Caenorhabditis elegans Probable small nuclear ribonucleoprotein Sm D2 (snr-4)

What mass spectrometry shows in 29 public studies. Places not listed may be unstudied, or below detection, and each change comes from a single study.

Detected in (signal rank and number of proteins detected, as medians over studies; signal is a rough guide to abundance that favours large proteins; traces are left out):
- gonad | rank 420 of 2500 (1 study)
- whole body | rank 760 of 4900 (8 studies, middle half 660 to 1200)
- young adult | rank 930 of 5200 (2 studies, 860 to 990)
- whole animal | rank 1000 of 4700 (4 studies, 900 to 1200)
- whole organism | rank 990 of 4100 (6 studies, 820 to 1500)
- L4 larva | rank 1000 of 3800 (2 studies, 960 to 1100)
- adult worm | rank 760 of 2100 (1 study)
- dauer larva | rank 1000 of 3100 (1 study)
- embryo | rank 810 of 1900 (1 study)
- gravid adult | rank 1100 of 3400 (1 study)
- larva | rank 1100 of 3300 (1 study)
- intestine | rank 1000 of 2100 (1 study)

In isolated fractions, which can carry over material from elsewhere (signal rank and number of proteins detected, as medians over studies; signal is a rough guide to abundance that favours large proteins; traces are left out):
- whole-animal lysate, soluble fraction | rank 780 of 4000 (1 study)
- L4 larva, mitochondria | rank 980 of 5900 (1 study)

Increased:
- single whole adult Caenorhabditis elegans worms | adult day 10 vs adult day 1 | 1.5-fold (n=10)
- single whole adult Caenorhabditis elegans worms | adult day 10 vs adult day 5 | 2-fold (n=10)
- insoluble fraction of lysate from non-synchronized hsp-17 deletion Caenorhabditis elegans heated at 37 °C | added Hsp16.2 vs no added chaperone | 2.1-fold (n=4)
- insoluble fraction of lysate from non-synchronized hsp-17 deletion Caenorhabditis elegans heated at 37 °C | added Sip1 vs no added chaperone | 2.9-fold (n=4)
- whole adult C. elegans worms | day 5 vs day 1 of adulthood, wild type | 1.8-fold (n=4)

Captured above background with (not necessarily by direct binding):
- immunoprecipitates from embryonic extract of Caenorhabditis elegans expressing GFP-tagged SNA-1 | GFP-SNA-1 anti-GFP pull-down vs control beads | quantified only in SNA-1 pull-down (n=3)
- anti-GFP pull-downs from embryo extracts of C. elegans expressing SNA-2::GFP | SNA-2::GFP pull-down vs control beads | quantified only in SNA-2 GFP IP (n=4)
- anti-GFP pull-downs from embryo extracts of C. elegans expressing SNA-2::GFP and auxin-degron-tagged SNA-3 | SNA-2::GFP pull-down vs control beads, DMSO-treated embryos | quantified only in DMSO GFP IP (n=3)
- anti-GFP pull-downs from embryo extracts of C. elegans expressing SNA-2::GFP and auxin-degron-tagged SNA-3 | SNA-2::GFP pull-down vs control beads, 5-Ph-IAA-AM-treated embryos | quantified only in auxin GFP IP (n=3)
- anti-GFP pull-downs from RNase-treated embryo extracts of C. elegans expressing SUT-1::GFP | SUT-1::GFP pull-down vs control beads, RNase-treated extract | quantified only in SUT-1 GFP IP (n=3)

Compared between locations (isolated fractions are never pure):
- Caenorhabditis elegans | gonad vs intestine, single-worm tissue | 3.9-fold higher (n=6)
- Caenorhabditis elegans | gonad vs intestine, tissue pooled from five worms | 2.4-fold higher (n=4)
- Caenorhabditis elegans | gonad vs intestine | 3.3-fold higher (n=3)